## hnrnpua (Heterogeneous nuclear ribonucleoprotein U isoform X1), Danio rerio

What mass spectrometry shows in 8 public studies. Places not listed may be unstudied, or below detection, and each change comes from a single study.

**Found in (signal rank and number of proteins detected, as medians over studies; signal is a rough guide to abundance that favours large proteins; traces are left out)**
* embryo  rank 890 of 4600 (2 studies, 870 to 910)
* PAC2 cells  rank 1300 of 6400 (1 study)
* larva  rank 1700 of 6000 (1 study)
* liver  rank 1900 of 5200 (1 study)
* endothelial cells  rank 1200 of 2000 (1 study)
* ventricle  rank 2100 of 5000 (1 study)
* atrium  rank 2300 of 5300 (1 study)
* larval trunk  rank 3000 of 5700 (1 study)